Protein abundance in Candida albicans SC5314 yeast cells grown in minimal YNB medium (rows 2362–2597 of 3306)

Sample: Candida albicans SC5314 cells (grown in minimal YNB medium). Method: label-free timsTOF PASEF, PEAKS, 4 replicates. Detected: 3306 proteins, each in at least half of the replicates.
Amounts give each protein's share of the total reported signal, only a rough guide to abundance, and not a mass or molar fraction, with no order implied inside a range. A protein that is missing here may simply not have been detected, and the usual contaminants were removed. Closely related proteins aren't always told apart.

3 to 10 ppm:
symbol	protein
ADP1	Putative ATP-dependent permease
AEP1	ATPase expression protein 1
AFG3	AAA family ATPase
AGE1	ADP-ribosylation factor GTPase-activating protein
AKR1	Palmitoyltransferase AKR1
ALG11	GDP-Man:Man(3)GlcNAc(2)-PP-Dol alpha-1,2-mannosyltransferase
ANP1	Anp1p
ARH2	NADPH-adrenodoxin reductase
ARL1	Arf family GTPase
ASG1	Activator of stress genes protein 1
BBP	Branchpoint-bridging protein
BNI1	Formin BNI1
BUD2	GTPase activating protein BUD2
BUD23	18S rRNA (Guanine1575-N7)-methyltransferase
CAALFM_C701270CA	DNA damage-binding protein CMR1
CAALFM_CR00690CA	Glucosidase 2 subunit beta
CCM1	Mitochondrial 15S rRNA processing factor CCM1
CDC43	Geranylgeranyl transferase type-1 subunit beta
CDL1	Cdl1p
CHO1	CDP-diacylglycerol--serine O-phosphatidyltransferase
CHS6	Chs6p
CKB1	Casein kinase II subunit beta
CKB2	Casein kinase II subunit beta
CNB1	Calcineurin subunit B
CSM1	Csm1 domain-containing protein
CTA7	Cta7p
CTN3	Carnitine O-acetyltransferase
DBP7	ATP-dependent RNA helicase DBP7
DCG1	Dcg1p
DUN1	Serine/threonine protein kinase
DYN1	Dynein heavy chain, cytoplasmic
ERG251	Erg251p
ERG28	Ergosterol biosynthetic protein 28
EXO70	Exocyst complex protein EXO70
FLO8	Transcriptional regulator of filamentous growth FLO8
FOL1	Folic acid synthesis protein fol1
FZO1	Mitofusin
GCD1	Translation initiation factor eIF2B subunit gamma
GNP2	AA_permease domain-containing protein
HDA1	Histone deacetylase HDA1
HFL2	Negative cofactor 2 transcription regulator complex subunit
HOT1	GCR1_C domain-containing protein
HRK1	Putative serine/threonine protein kinase
HTA1	Histone H2A.1
HYM1	Hym1p
IMP4	SnoRNA-binding rRNA-processing protein
IRA2	Ras GTPase activating protein
ISA2	Isa2p
ISW2	ISWI chromatin-remodeling complex ATPase ISW2
KOG1	Ubiquitin-binding TORC1 subunit
KTR4	Putative mannosyltransferase
LSM8	U6 snRNA-associated Sm-like protein LSm8
MAK16	Protein MAK16
MCD4	GPI ethanolamine phosphate transferase 1
MCU1	Mcu1p
MED14	Mediator of RNA polymerase II transcription subunit 14
MED20	Mediator of RNA polymerase II transcription subunit 20
MMM1	Maintenance of mitochondrial morphology protein 1
MNN23	Alpha-1,2-mannosyltransferase MNN23
MNN4	
MST1	threonine--tRNA ligase
NAD3	NADH-ubiquinone oxidoreductase chain 3
NGT1	Ngt1p
NUP49	FG-nucleoporin
NUP85	Nuclear pore complex protein Nup85
orf19.10023	Putative uridine kinase
orf19.10185	Hydroxyacyl-thioester dehydratase
orf19.10451	C2H2-type domain-containing protein
orf19.10478	C2H2-type domain-containing protein
orf19.10725	Usp domain-containing protein
orf19.10872	SRPBCC domain-containing protein
orf19.10953	RING-type E3 ubiquitin transferase
orf19.11145	Putative ubiquitin-specific protease
orf19.11191	ADH_N domain-containing protein
orf19.11197	Uncharacterized protein
orf19.11287	Glucose-induced degradation complex subunit
orf19.11339	Transcriptional regulatory protein LGE1
orf19.11343	Target of rapamycin complex subunit LST8
orf19.11381	Mitochondrial carrier
orf19.11401	F-box domain-containing protein
orf19.11410	Zinc finger protein
orf19.11445	4HBT domain-containing protein
orf19.11465	Aamy domain-containing protein
orf19.11473	DNA-directed RNA polymerase III subunit RPC9
orf19.11489	2-dehydropantoate 2-reductase
orf19.11610	RNA polymerase II-associated protein
orf19.11660	ENTH domain-containing protein
orf19.12013	RRM domain-containing protein
orf19.12051	Exosome non-catalytic core subunit
orf19.12080	M20_dimer domain-containing protein
orf19.12244	MFS domain-containing protein
orf19.12358	ATR homolog
orf19.12516	Protein CMS1
orf19.12596	Glucose-induced degradation complex subunit
orf19.12692	Proteasome assembly chaperone 3
orf19.12810	CID domain-containing protein
orf19.12836	PUM-HD domain-containing protein
orf19.12950	RRM domain-containing protein
orf19.12956	WAC domain-containing protein
orf19.12979	Guanine nucleotide exchange factor
orf19.13015	Inner nuclear membrane protein SRC1
orf19.13022	Pantothenate kinase
orf19.13073	Mitochondrial dicarboxylate transporter
orf19.13125	AMP-binding domain-containing protein
orf19.13186	NAD(P)-binding protein
orf19.13259	Aminodeoxychorismate lyase
orf19.13274	Mediator complex subunit 5
orf19.13408	tRNA (Guanine-N2-)-methyltransferase
orf19.1367.1	Complex I-B15
orf19.13676	Pseudouridine synthase
orf19.13731	Mitochondrial ATPase complex subunit ATP10
orf19.13765	C2H2-type domain-containing protein
orf19.13776	Synchronized import protein 1
orf19.13819	Cytochrome c oxidase assembly protein COX20, mitochondrial
orf19.13906	DUF3844 domain-containing protein
orf19.13911	Protein transport protein SEC23
orf19.13932	Exopolyphosphatase
orf19.14121	ATPase expression protein 2, mitochondrial
orf19.14122	ClpP/crotonase
orf19.14142	DUF4261 domain-containing protein
orf19.14156	U1 snRNP complex subunit
orf19.2191.1	ATP synthase subunit e, mitochondrial
orf19.2907.1	Chromatin DNA-binding EKC/KEOPS complex subunit
orf19.3516	Mitochondrial fission process protein 1
orf19.3782.2	MICOS complex subunit MIC10
orf19.6079	Ty3_capsid domain-containing protein
orf19.6155	DNA ligase
orf19.6198.1	DUF1748-domain-containing protein
orf19.6419.1	Protein ECM19
orf19.6917	DNL-type domain-containing protein
orf19.6923.1	Transmembrane protein
orf19.6990	Peptidyl-prolyl cis-trans isomerase
orf19.7193	B30.2/SPRY domain-containing protein
orf19.7197	Nucleolar complex-associated protein 3
orf19.7330	TENA_THI-4 domain-containing protein
orf19.7341	Homeobox protein 2-like
orf19.7344	Response regulatory domain-containing protein
orf19.7345	Putative ATP-dependent kinase
orf19.7552	Small-subunit processome
orf19.7664	zf-LYAR domain-containing protein
orf19.7672	Derlin
orf19.7801	Exosome non-catalytic core subunit
orf19.7829	Integral membrane protein
orf19.7894	dolichol kinase
orf19.7978	Succinate-semialdehyde dehydrogenase
orf19.8014	WD_REPEATS_REGION domain-containing protein
orf19.8124	H/ACA ribonucleoprotein complex non-core subunit NAF1
orf19.8157	UBR-type domain-containing protein
orf19.8162	PH domain-containing protein
orf19.8186	JmjC domain-containing protein
orf19.8333	Rab family GTPase
orf19.8404	Triacylglycerol lipase
orf19.8776	Ubiquitin-conjugating protein
orf19.8792	serine--tRNA ligase
orf19.8863	Selenoprotein
orf19.8982	tRNA dihydrouridine synthase
orf19.9103	GRAM domain-containing protein
orf19.9147	TAFII55_N domain-containing protein
orf19.9330	Dolichyl-diphosphooligosaccharide--protein glycosyltransferase subunitT2
orf19.9410	Altered inheritance of mitochondria protein 19, mitochondrial
orf19.9414	Transcriptional regulatory protein SDS3
orf19.9593	Diacylglycerol kinase
orf19.9637	ATP-dependent RNA helicase
orf19.9675	Obg-like ATPase 1
orf19.9679	DUF2797 domain-containing protein
orf19.9856	Serine/threonine-protein kinase RIO1
orf19.9943	Ribonuclease P/MRP protein subunit
orf19.9944	GTP-binding protein
orf19.9953	glutamate--tRNA ligase
PAM18	Mitochondrial import inner membrane translocase subunit TIM14
PDS5	Pds5p
PEA2	Pea2p
PEP8	Retromer subunit
PEX13	Peroxin-13
PEX22	Peroxisome assembly protein 22
PHA2	prephenate dehydratase
PHO84	Phosphate transporter
PMT5	Dolichyl-phosphate-mannose--protein mannosyltransferase 5
PNG1	Peptide-N(4)-(N-acetyl-beta-glucosaminyl)asparagine amidase
PNO1	Pre-rRNA-processing protein PNO1
PTP1	Tyrosine protein phosphatase
PUT1	Proline dehydrogenase
RAM2	Bifunctional protein farnesyltransferase/protein geranylgeranyltransferase
RNH1	ribonuclease H
ROD1	Rod1p
RPB7	DNA-directed RNA polymerase II subunit
RPC19	DNA-directed RNA polymerase core subunit
RRP3	ATP-dependent rRNA helicase RRP3
RRP8	Ribosomal RNA-processing protein 8
RSM22	Mitochondrial 37S ribosomal protein RSM22
SAK1	Serine/threonine protein kinase
SAP5	Secreted aspartic protease 5
SAS10	rRNA-processing protein
SCP1	Scp1p
SCT1	Bifunctional glycerol-3-phosphate/glycerone-phosphate O-acyltransferase
SEC3	GTP-Rho binding exocyst subunit
SEC65	RNA-binding signal recognition particle subunit
SEH1	Seh1p
SFH1	Chromatin structure-remodeling complex subunit SFH1
SIN4	Mediator of RNA polymerase II transcription subunit 16
SIZ1	SUMO ligase
SKN1	Skn1p
SKO1	Transcriptional regulator SKO1
SLP2	Slp2p
SMC3	Structural maintenance of chromosomes protein
SMI1B	Smi1bp
SMM1	Smm1p
SNQ2	ATP-binding cassette transporter
SOH1	Mediator of RNA polymerase II transcription subunit 31
SPB4	ATP-dependent rRNA helicase SPB4
SPT10	Spt10p
SRD1	Srd1p
SSN2	Mediator of RNA polymerase II transcription subunit 13
SSQ1	Hsp70 family ATPase
SSU72	RNA polymerase II subunit A C-terminal domain phosphatase SSU72
SUR2	Sphingosine hydroxylase
SWC4	SWR1-complex protein 4
SWI6	Transcriptional regulator
TAH18	NADPH-dependent diflavin oxidoreductase 1
TCC1	Tcc1p
THI20	Trifunctional hydroxymethylpyrimidine kinase/phosphomethylpyrimidine kinase/thiaminase
TIM54	Mitochondrial import inner membrane translocase subunit TIM54
TOR1	Serine/threonine-protein kinase TOR
TRS20	TRAPP subunit
TUB4	Tubulin gamma chain
UBP1	Ubiquitin carboxyl-terminal hydrolase
UNG1	Uracil-DNA glycosylase
UTP20	Utp20p
VAN1	Van1p
VMA7	V-type proton ATPase subunit F
VPS17	Vacuolar protein sorting-associated protein 17
VPS51	Vps51p
YPI2	Type 1 phosphatases regulator YPI2
YVC1	Calcium channel YVC1
ZDS1	Zds1p
ZRC1	Zn(2+) transporter